**Mus musculus Sh3gl3 – Endophilin-A3**

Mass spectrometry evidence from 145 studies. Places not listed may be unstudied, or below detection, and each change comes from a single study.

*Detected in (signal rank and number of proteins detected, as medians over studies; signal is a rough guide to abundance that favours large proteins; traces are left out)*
round spermatids; no. 790 of 6100 (2 studies, 790 to 800)
prefrontal cortex; no. 1100 of 5600 (4 studies, 920 to 1300)
hypothalamus; no. 1100 of 6000 (7 studies, 700 to 1400)
thalamus; no. 1400 of 8800 (1 study)
frontal cortex; no. 1300 of 5400 (2 studies, 1100 to 1400)
tendon; no. 840 of 2300 (1 study)
nucleus accumbens; no. 1000 of 3400 (2 studies, 820 to 1200)
dentate gyrus; no. 1400 of 4700 (1 study)
striatum; no. 1700 of 5700 (7 studies, 1000 to 2200)
testis; no. 1700 of 5500 (8 studies, middle half 1100 to 2100)
ventral tegmental area; no. 1300 of 3200 (1 study)
medial forebrain bundle; no. 910 of 1500 (1 study)
brain; no. 1700 of 5000 (38 studies, middle half 1300 to 2200)
cortex; no. 1900 of 5400 (2 studies)
cultured hippocampal neurons; no. 1700 of 4400 (1 study)
sperm; no. 1800 of 4600 (2 studies, 1400 to 2100)
midbrain; no. 1900 of 5100 (1 study)
ventral mesencephalon; no. 1000 of 1500 (1 study)
hippocampus; no. 1800 of 4400 (36 studies, middle half 1300 to 2100)
cerebral cortex; no. 2000 of 5000 (13 studies, middle half 1700 to 2200)
primary neurons; no. 2800 of 9200 (1 study)
dentate gyrus granule cell layer; no. 1900 of 3700 (1 study)
spinal cord; no. 2400 of 5300 (2 studies, 1900 to 2900)
hippocampal neurons; no. 2900 of 7300 (2 studies, 2300 to 3400)
hippocampal CA pyramidal cell layer; no. 2100 of 3800 (1 study)
bone marrow; no. 2700 of 6200 (1 study)
forebrain; no. 3100 of 7600 (1 study)
corpus callosum; no. 2600 of 5100 (2 studies, 2300 to 2900)
cortical neurons (Mus musculus with West Nile virus); no. 3000 of 4800 (1 study)
cortical neurons; no. 3000 of 4900 (3 studies, 1600 to 3200)
mini-oocytes; no. 3400 of 6000 (1 study)
cerebellum; no. 4200 of 7000 (2 studies, 3600 to 4700)
large intestine; no. 4300 of 7300 (1 study)
gonadal adipose tissue; no. 4100 of 6400 (1 study)
embryonic stem cells; no. 4400 of 7200 (1 study)
kidney; no. 5600 of 11000 (1 study)
retina; no. 5100 of 7700 (1 study)

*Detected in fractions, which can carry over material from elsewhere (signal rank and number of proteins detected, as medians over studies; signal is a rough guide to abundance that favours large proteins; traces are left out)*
cerebral cortex, synaptic fraction; no. 440 of 1700 (1 study)
brain, synaptoneurosomes; no. 770 of 4300 (1 study)
hippocampus, synaptosomes; no. 840 of 5000 (1 study)
cerebral cortex, synaptoneurosomes; no. 1600 of 8600 (1 study)
cortical neuron neurites, neurites; no. 1200 of 4500 (1 study)
striatum, synaptosomes; no. 2000 of 7800 (1 study)
cerebral cortex, synaptosomes; no. 2100 of 8100 (1 study)
hippocampus, cytosol; no. 2300 of 7800 (1 study)

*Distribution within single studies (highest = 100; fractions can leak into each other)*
brain 100, liver 43, kidney 18
bone marrow 100, spleen 89, gonadal adipose tissue 57, large intestine 53, down to brain 49
dorsal spinal cord 100, paw skin 23
septum 100, frontal cortex 100, striatum 97, hippocampus 91, down to cerebellum 7

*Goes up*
brain of C57BL/6J mice | 4 weeks vs 1 week of age | 1.6× (n=9)
sorted male germ cells from mouse testis | early pachytene vs zygotene spermatocytes | 3.4× (n=3)

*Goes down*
heart tissue of mice | heterozygous Chchd10 mutant knock-in vs wild type | 1.6× (n=4)
oocytes isolated from mouse ovaries | postnatal day 5 vs day 2 | quantified only in P2 (n=6)
testis of 11-month-old male mice | human aromatase overexpression (AROM+) vs wild type | 2.1× (n=3)

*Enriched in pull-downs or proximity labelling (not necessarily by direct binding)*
streptavidin pull-downs of TurboID-biotinylated proteins from hippocampus-cortex of adult C57BL/6J mice expressing TurboID in neurons after 5 days of biotin in drinking water | BIN1 isoform 1-TurboID vs cytosolic TurboID proximity labeling | 2.2× (n=9)

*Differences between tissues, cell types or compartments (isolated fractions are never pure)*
Mus musculus | cerebellum vs frontal cortex | 14× lower (n=8)
Mus musculus | dorsal spinal cord vs dorsal root ganglia | quantified only in Spinal cord (n=6)
Mus musculus | kidney vs brain | 5.6× lower (n=2)
Mus musculus | liver vs brain | 2.4× lower (n=2)